SCO2920 (Secreted protease) in Streptomyces coelicolor

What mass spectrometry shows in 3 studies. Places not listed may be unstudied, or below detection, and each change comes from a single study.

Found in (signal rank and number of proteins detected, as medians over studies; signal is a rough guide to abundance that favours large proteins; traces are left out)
• cultured cells: rank 550 of 2000 (3 studies, 260 to 970)

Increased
• Streptomyces coelicolor colonies grown on SFM agar; strain 2H1I vs wild type: 1.7× (n=3)
• Streptomyces coelicolor colonies grown on SFM agar; strain 9H1A vs wild type: 2.1× (n=3)